**Protein transport protein Sec31A (SEC31A) in Homo sapiens (entries 1 to 283 of 1135)**

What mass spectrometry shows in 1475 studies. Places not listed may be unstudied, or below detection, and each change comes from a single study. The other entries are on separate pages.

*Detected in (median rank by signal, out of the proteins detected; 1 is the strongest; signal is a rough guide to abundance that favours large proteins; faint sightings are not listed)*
  K029A cells: rank 81 of 6600 (1 study)
  cultured breast cell line: rank 100 of 6900 (1 study)
  osteoblasts: rank 110 of 7100 (1 study)
  fibroblasts (Homo sapiens with Human betaherpesvirus 5): rank 150 of 6900 (1 study)
  bone marrow stromal stem cells: rank 120 of 3700 (1 study)
  iPSC-derived retinal pigment epithelium: rank 170 of 7600 (1 study)
  lung microvascular endothelial cells: rank 160 of 4600 (1 study)
  fibroblasts (Homo sapiens with Murine respirovirus): rank 210 of 7300 (1 study)
  lentoid bodies: rank 230 of 8700 (1 study)
  cancer-associated fibroblasts: rank 200 of 6700 (2 studies, 88 to 320)
  pleura: rank 190 of 5500 (1 study)
  kidney tubular epithelial cells: rank 250 of 9200 (1 study)
  pericytes: rank 210 of 6500 (1 study)
  Tig120 fibroblasts: rank 150 of 3500 (1 study)
  HFFF2 cells: rank 220 of 6700 (1 study)
  internal thoracic artery endothelial cells: rank 150 of 3000 (1 study)
  mesangial cells: rank 230 of 6800 (1 study)
  RERF-LC-KJ cells: rank 170 of 3300 (1 study)
  mammary epithelial and breast cancer cell lines: rank 200 of 4300 (1 study)
  Huh7 cells (Homo sapiens with MERS coronavirus): rank 260 of 6900 (1 study)
  iPSC-derived astrocytes (Homo sapiens with JC polyomavirus): rank 280 of 7600 (1 study)
  placenta barrier model: rank 270 of 7000 (1 study)
  hepatic progenitor cells: rank 190 of 3400 (1 study)
  HFFF2 cells (Homo sapiens with Human betaherpesvirus 5): rank 280 of 6800 (1 study)
  HFFF-TERT fibroblasts (Homo sapiens with human cytomegalovirus): rank 260 of 5800 (1 study)
  HCCLM3 cells: rank 260 of 5800 (1 study)
  TIG-3 cells: rank 280 of 6700 (1 study)
  fibroblasts: rank 260 of 5700 (6 studies, 96 to 760)
  LGG275 astrocytoma cells: rank 250 of 5300 (1 study)
  coronary artery smooth muscle cells: rank 210 of 3600 (2 studies)
  1BR3-hTERT cells: rank 300 of 7400 (1 study)
  BJ fibroblasts: rank 170 of 2500 (1 study)
  Huh7 cells (Homo sapiens with SARS coronavirus): rank 280 of 6500 (1 study)
  mesenchymal stem cells: rank 250 of 4800 (4 studies, 140 to 680)
  HFFF-TERT fibroblasts: rank 300 of 6900 (2 studies, 230 to 360)
  HFFF-TERT fibroblasts (Homo sapiens with Human betaherpesvirus 5): rank 300 of 7000 (2 studies, 200 to 400)
  bone marrow mesenchymal stem cells: rank 230 of 4000 (3 studies, 130 to 830)
  pericytes (Homo sapiens with Human immunodeficiency virus 1 with Severe acute respiratory syndrome coronavirus 2): rank 290 of 6500 (1 study)
  HFFF-TERT fibroblasts (Homo sapiens with Vaccinia virus): rank 300 of 6900 (2 studies, 230 to 380)
  NCH82 cells: rank 200 of 2600 (1 study)
  bone marrow plasma cells: rank 270 of 4900 (2 studies, 160 to 390)
  bronchial epithelial cells (Homo sapiens with Severe acute respiratory syndrome coronavirus 2): rank 280 of 5400 (1 study)
  SNU-C5 cells (Homo sapiens with Escherichia coli): rank 370 of 9100 (1 study)
  pericytes (Homo sapiens with Severe acute respiratory syndrome coronavirus 2): rank 320 of 6500 (1 study)
  hTERT RPE-1 cells: rank 330 of 7100 (3 studies, 250 to 460)
  bronchial epithelial cells (Homo sapiens with Severe acute respiratory syndrome-related coronavirus): rank 290 of 5400 (1 study)
  giant cell tumor of bone cells: rank 330 of 7000 (1 study)
  SNU-C5 cells: rank 360 of 8000 (1 study)
  skin fibroblasts: rank 250 of 3800 (9 studies, middle half 200 to 400)
  Hep3B2.1-7 cells: rank 330 of 6600 (1 study)
  myoblasts (Homo sapiens with Zika virus): rank 230 of 3300 (1 study)
  pancreas: rank 240 of 3600 (6 studies, 170 to 780)
  meibomian gland carcinoma cells: rank 250 of 3800 (1 study)
  liver sinusoidal endothelial cells: rank 340 of 6800 (1 study)
  KGN cells: rank 270 of 4100 (3 studies, 150 to 590)
  osteosarcoma cells: rank 350 of 7100 (1 study)
  brain microvascular endothelial cells: rank 300 of 4900 (5 studies, 280 to 410)
  fibroblasts (Homo sapiens with human cytomegalovirus): rank 350 of 6600 (1 study)
  bone marrow stromal cells: rank 230 of 2800 (2 studies, 170 to 290)
  blood outgrowth endothelial cells: rank 400 of 8300 (1 study)
  T-ALL cells: rank 380 of 7500 (1 study)
  HFF-1 cells (Homo sapiens with Human betaherpesvirus 5): rank 310 of 5100 (1 study)
  SCC13 cells: rank 290 of 4400 (1 study)
  dermal lymphatic endothelial cells: rank 300 of 4600 (1 study)
  liver endothelial cells: rank 420 of 8400 (1 study)
  dental pulp stem cells: rank 300 of 4400 (1 study)
  SNU-423 cells: rank 370 of 6600 (1 study)
  MCF7 and T47D cells: rank 390 of 7400 (1 study)
  hepatic stellate cells: rank 370 of 6400 (1 study)
  iPSC-derived myoblasts: rank 350 of 5700 (1 study)
  1321N1 cells: rank 490 of 11000 (1 study)
  aortic smooth muscle cells: rank 340 of 5300 (1 study)
  iPSC-derived neuronal cells: rank 420 of 7600 (1 study)
  cardiac endothelial cells: rank 440 of 8400 (1 study)
  myoblasts: rank 250 of 2700 (2 studies, 220 to 280)
  exocrine pancreas parenchyma: rank 240 of 2500 (1 study)
  MAST109 cells: rank 450 of 8700 (1 study)
  SGBS preadipocytes: rank 250 of 2600 (1 study)
  metastatic pancreatic ductal adenocarcinoma tumor: rank 410 of 7000 (1 study)
  OKF6/TERT1 cells: rank 320 of 4100 (1 study)
  pancreatic islets: rank 340 of 4700 (3 studies, 330 to 380)
  VL-17A cells: rank 390 of 6100 (1 study)
  A-498 cells: rank 360 of 5300 (2 studies, 180 to 550)
  brain endothelial cells: rank 460 of 8500 (1 study)
  luminal progenitor cells: rank 380 of 5800 (1 study)
  testis: rank 380 of 5700 (1 study)
  valve interstitial cells: rank 440 of 7600 (1 study)
  lung endothelial cells: rank 470 of 8500 (1 study)
  aortic endothelial cells: rank 400 of 6100 (2 studies, 330 to 470)
  Panc 10.05 cells: rank 380 of 5500 (1 study)
  nasal mucosa: rank 320 of 4000 (1 study)
  exocrine pancreas: rank 390 of 5800 (2 studies, 320 to 460)
  endothelial cells: rank 270 of 2700 (2 studies, 150 to 380)
  cartilage chondrocytes: rank 290 of 3100 (1 study)
  HepAD38 cells: rank 340 of 4400 (1 study)
  GSC456 glioblastoma stem cells: rank 440 of 7000 (1 study)
  trophectoderm stem cells: rank 290 of 3000 (1 study)
  kidney endothelial cells: rank 480 of 8500 (1 study)
  cholangiocytes: rank 450 of 7500 (1 study)
  iPSC-derived midbrain progenitor cells: rank 430 of 6700 (1 study)
  MDA-MB-231-LM2 cells: rank 400 of 5600 (1 study)
  WI-38 cells: rank 270 of 2500 (1 study)
  gingival fibroblasts (Homo sapiens with Human alphaherpesvirus 1): rank 390 of 5200 (1 study)
  bone marrow mesenchymal stromal cells: rank 370 of 4800 (2 studies, 240 to 500)
  renal proximal tubular epithelial cells: rank 470 of 7500 (1 study)
  MEL202 R625G-DEG cells: rank 480 of 7900 (1 study)
  bone marrow-derived mesenchymal stromal cells: rank 140 of 650 (1 study)
  OCI-Ly1 cells: rank 480 of 7900 (1 study)
  low-grade serous ovarian carcinoma cell lines: rank 400 of 5500 (1 study)
  bone marrow mesenchymal progenitor cells: rank 320 of 3500 (1 study)
  OECM-1 cells: rank 450 of 6700 (1 study)
  renal proximal tubular epithelial cells (Homo sapiens with BK polyomavirus): rank 480 of 7500 (1 study)
  lymphoblastoid cells: rank 330 of 3600 (2 studies, 180 to 480)
  KBM-7 cells: rank 480 of 7500 (1 study)
  skeletal muscle myotubes: rank 320 of 3400 (2 studies, 110 to 540)
  iPSC-derived neural cells: rank 510 of 8300 (1 study)
  placental villi (Homo sapiens with Zika virus): rank 320 of 3200 (1 study)
  SW1990 cells: rank 470 of 7000 (1 study)
  NB1 cells: rank 520 of 8300 (2 studies, 210 to 830)
  BT-549 cells: rank 440 of 5900 (4 studies, 340 to 950)
  HLE-B3 cells: rank 390 of 4600 (1 study)
  dermal fibroblasts: rank 420 of 5300 (10 studies, middle half 330 to 580)
  SaOS-2 cells: rank 480 of 7000 (1 study)
  DKFZ-BT66 cells: rank 430 of 5700 (1 study)
  ovarian tumor: rank 500 of 7300 (3 studies, 410 to 770)
  retinal pigment epithelium: rank 490 of 7100 (1 study)
  Mast97 cells: rank 540 of 8700 (1 study)
  myospheres: rank 290 of 2500 (1 study)
  iPSC-derived endothelial cells: rank 480 of 6700 (1 study)
  liver spheroids: rank 360 of 3700 (2 studies, 310 to 410)
  KCNR cells: rank 550 of 8700 (1 study)
  HepG2 cells: rank 460 of 5800 (21 studies, middle half 300 to 670)
  CD4+CCR6+ T cells: rank 420 of 5000 (1 study)
  podocytes: rank 310 of 2700 (2 studies, 230 to 390)
  SK-MEL-28 cells: rank 500 of 7000 (2 studies, 390 to 610)
  A549-hACE2 cells: rank 490 of 6700 (1 study)
  jejunal enterocytes: rank 470 of 6200 (1 study)
  SUM159PT cells: rank 450 of 5600 (5 studies, 210 to 1100)
  NALM-6 cells: rank 550 of 8100 (1 study)
  LM2 cells: rank 530 of 7400 (1 study)
  chorionic villi: rank 240 of 1500 (1 study)
  HPNE cells: rank 440 of 4900 (1 study)
  cytotrophoblast progenitor cells: rank 340 of 2900 (1 study)
  prostate cancer organoids: rank 520 of 7100 (1 study)
  HUVEC: rank 480 of 6000 (7 studies, 230 to 520)
  foreskin fibroblasts: rank 340 of 3000 (3 studies, 270 to 520)
  A549-hACE2 cells (Homo sapiens with Severe acute respiratory syndrome coronavirus 2): rank 510 of 6700 (1 study)
  placental villi: rank 360 of 3200 (1 study)
  decidua: rank 270 of 1900 (1 study)
  HFF-1 cells: rank 430 of 4700 (4 studies, 300 to 580)
  kidney tubulointerstitium: rank 520 of 6800 (1 study)
  Huh7 cells (Homo sapiens with Severe acute respiratory syndrome coronavirus 2): rank 480 of 5900 (2 studies, 440 to 530)
  melanoma: rank 540 of 7300 (3 studies, 540 to 1300)
  medulloblastoma tumor: rank 570 of 8300 (1 study)
  Mono-Mac-6 cells: rank 490 of 6000 (1 study)
  cultured adipocytes: rank 490 of 6000 (1 study)
  D283 Med cells: rank 620 of 9600 (1 study)
  astrocytes: rank 400 of 4000 (3 studies, 390 to 470)
  intestinal organoid monolayers (Homo sapiens with microbial community): rank 500 of 6300 (1 study)
  MFM223 and MDA-MB-231 cells: rank 530 of 6900 (1 study)
  urothelial cells: rank 560 of 7500 (1 study)
  EOL-1 cells: rank 490 of 5900 (1 study)
  NCI-H1568 cells: rank 540 of 7200 (1 study)
  MM6 cells: rank 500 of 5900 (1 study)
  KURAMOCHI cells: rank 460 of 5100 (1 study)
  SK-N-SH cells (Homo sapiens with Severe acute respiratory syndrome coronavirus 2): rank 440 of 4600 (1 study)
  medulloblastoma: rank 570 of 7700 (2 studies, 550 to 590)
  ovarian carcinoma: rank 430 of 4400 (1 study)
  synovial membrane: rank 540 of 7000 (1 study)
  HFF-1 cells (Homo sapiens with Monkeypox virus): rank 360 of 3000 (1 study)
  astrocytes (Homo sapiens with Severe acute respiratory syndrome coronavirus 2): rank 490 of 5600 (1 study)
  NCI-H929 cells: rank 610 of 8500 (1 study)
  QH cells: rank 400 of 3500 (1 study)
  urothelial tumoroids: rank 410 of 3800 (1 study)
  cancer cell lines: rank 550 of 6900 (2 studies, 540 to 570)
  endometrial stromal cells: rank 240 of 1300 (1 study)
  urothelial cells (Homo sapiens with BK polyomavirus): rank 580 of 7500 (1 study)
  midbrain organoids: rank 440 of 4400 (2 studies, 350 to 540)
  Hs 578T cells: rank 500 of 5600 (2 studies, 370 to 640)
  skin-derived mast cells: rank 430 of 4100 (1 study)
  tumor: rank 530 of 6200 (1 study)
  pancreatic duct-like organoids: rank 490 of 5200 (2 studies, 350 to 620)
  teratoma: rank 400 of 3400 (1 study)
  Ewing sarcoma cells: rank 590 of 7300 (1 study)
  pancreatic tumor: rank 490 of 5100 (4 studies, 390 to 590)
  OVSAHO cells: rank 490 of 5000 (1 study)
  SH-SY5Y cells: rank 580 of 7100 (16 studies, middle half 440 to 990)
  WM239A cells: rank 580 of 7200 (1 study)
  H4 neuroglioma cells: rank 410 of 3500 (1 study)
  PL-21 cells: rank 530 of 5700 (1 study)
  GAMG cells: rank 580 of 7000 (2 studies, 520 to 640)
  hTERT-BJ-5ta fibroblasts: rank 340 of 2300 (1 study)
  LNCaP AI cells: rank 570 of 6700 (1 study)
  CD34+ hematopoietic stem/progenitor cells: rank 590 of 7000 (1 study)
  articular chondrocytes: rank 450 of 4000 (2 studies, 300 to 610)
  synovial fibroblasts: rank 460 of 4100 (2 studies, 260 to 660)
  brain organoids (Homo sapiens with Oropouche virus): rank 520 of 5200 (1 study)
  NCI-H838 cells: rank 400 of 3100 (1 study)
  ARPE-19 cells: rank 590 of 6600 (2 studies, 340 to 840)
  peripheral blood mononuclear cells: rank 560 of 5900 (5 studies, 310 to 1600)
  SK-BR-3 cells: rank 540 of 5600 (3 studies, 340 to 1200)
  PNT1A cells: rank 530 of 5300 (1 study)
  VCaP cells: rank 580 of 6300 (2 studies, 370 to 800)
  SD-1 cells: rank 560 of 5700 (1 study)
  organotypic epidermis: rank 610 of 6700 (1 study)
  H226 cells: rank 420 of 3100 (1 study)
  tumor pericytes: rank 560 of 5600 (1 study)
  U-87 MG cells: rank 540 of 5200 (4 studies, 280 to 1300)
  cervical squamous cell carcinoma cells: rank 600 of 6300 (1 study)
  BT-474 cells: rank 570 of 5800 (4 studies, 220 to 770)
  pancreatic β-like cell spheroids: rank 360 of 2400 (1 study)
  SNU-387 cells: rank 600 of 6300 (2 studies, 420 to 790)
  TT cells: rank 680 of 8100 (1 study)
  naive pluripotent stem cells: rank 500 of 4300 (1 study)
  umbilical vein endothelial cells: rank 490 of 4100 (6 studies, 380 to 970)
  LM3 cells: rank 560 of 5300 (1 study)
  lung tumor: rank 530 of 4700 (5 studies, 200 to 860)
  SET-2 cells: rank 600 of 5900 (1 study)
  UPMM3 cells: rank 440 of 3200 (1 study)
  ovarian clear cell carcinoma cells: rank 610 of 6100 (1 study)
  H1792 cells: rank 420 of 2900 (1 study)
  acute myeloid leukemia cells: rank 510 of 4300 (1 study)
  hepatocyte-like cells: rank 450 of 3300 (1 study)
  pancreatic neuroendocrine neoplasm: rank 660 of 7000 (1 study)
  PC-3 cells: rank 600 of 5800 (10 studies, middle half 470 to 780)
  JeKo-1 cells: rank 590 of 5500 (1 study)
  CHP-212 cells: rank 350 of 1900 (1 study)
  induced hepatocytes: rank 610 of 5900 (1 study)
  Merkel cell carcinoma xenograft tumor (Homo sapiens with Mus musculus): rank 820 of 11000 (1 study)
  BT40 cells: rank 540 of 4600 (1 study)
  H441 cells: rank 700 of 7600 (3 studies, 580 to 1300)
  differentiated neural progenitor cells: rank 620 of 5900 (1 study)
  choroid plexus organoids: rank 640 of 6300 (1 study)
  AC16 cells (Homo sapiens with Severe acute respiratory syndrome coronavirus 2): rank 530 of 4400 (1 study)
  adipose-derived stem cells: rank 450 of 3100 (1 study)
  SKOV3-IP1 cells: rank 650 of 6300 (1 study)
  stem cell-derived cardiomyocyte aggregates: rank 510 of 4000 (1 study)
  astrocytes (Homo sapiens with Human immunodeficiency virus 1 with Severe acute respiratory syndrome coronavirus 2): rank 610 of 5600 (1 study)
  induced neurons: rank 630 of 5900 (5 studies, 520 to 830)
  hepatocytes: rank 490 of 3500 (7 studies, 350 to 1200)
  endothelial colony forming cells: rank 750 of 8300 (1 study)
  granulosa cells: rank 520 of 4000 (4 studies, 370 to 1100)
  craniopharyngioma: rank 500 of 3600 (1 study)
  NCI-H292 cells: rank 370 of 2000 (1 study)
  IMR-90 cells: rank 720 of 7500 (1 study)
  MCF7-TR cells: rank 460 of 3100 (1 study)
  brainstem organoids: rank 460 of 3000 (1 study)
  breast tumor: rank 530 of 4100 (7 studies, 280 to 930)
  coronary artery endothelial cells: rank 520 of 3900 (4 studies, 180 to 680)
  Ewing sarcoma xenograft tumors (Homo sapiens with Mus musculus): rank 620 of 5600 (1 study)
  pancreatic tumor epithelium: rank 470 of 3200 (1 study)
  THP-1 macrophages (Homo sapiens with Vaccinia virus): rank 710 of 7200 (1 study)
  ME-1 cells: rank 640 of 5800 (1 study)
  293T cells (Homo sapiens with Severe acute respiratory syndrome coronavirus 2): rank 730 of 7600 (1 study)
  RPE1 cells: rank 470 of 3000 (5 studies, 220 to 810)
  low-density neutrophils: rank 480 of 3200 (1 study)
  C3A cells: rank 500 of 3400 (1 study)
  glioma stem cells: rank 710 of 7000 (3 studies, 350 to 730)
  KM12L4a cells: rank 640 of 5600 (1 study)
  UT-7 cells: rank 650 of 5900 (1 study)
  urothelial tumor cells: rank 520 of 3700 (1 study)
  N/TERT keratinocytes: rank 580 of 4700 (1 study)
  iPSC-derived cardioids: rank 580 of 4600 (1 study)
  LS1034 cells: rank 760 of 7900 (1 study)
  liver microtissues: rank 310 of 1300 (1 study)
  intestinal epithelial cell monolayers: rank 640 of 5500 (1 study)
  hepatocyte spheroids: rank 490 of 3200 (3 studies, 470 to 630)
  A549 cells (Homo sapiens with Human adenovirus C serotype 5): rank 650 of 5600 (1 study)
  RC-K8 cells: rank 780 of 7800 (1 study)
  limbal epithelial stem cells: rank 560 of 4100 (1 study)
  jejunal mucosa: rank 710 of 6400 (1 study)
  DKFZ-BT40 cells: rank 660 of 5600 (1 study)
  trophoblast stem cells: rank 640 of 5200 (2 studies, 470 to 810)
  MM.1S cells: rank 670 of 5600 (8 studies, middle half 630 to 790)
  MD55A3 cells: rank 780 of 7700 (1 study)
  pancreatic stellate cells: rank 460 of 2600 (2 studies, 430 to 490)
  UPMM2 cells: rank 490 of 3000 (1 study)
  SK-N-SH cells (Homo sapiens with Japanese encephalitis virus): rank 510 of 3200 (1 study)
  liver: rank 620 of 4700 (21 studies, middle half 560 to 870)
  NCI-H1650 cells: rank 520 of 3300 (1 study)
  SIG-M5 cells: rank 700 of 5800 (1 study)
  RD cells: rank 800 of 7700 (2 studies, 740 to 860)
  SK-N-SH cells: rank 520 of 3300 (1 study)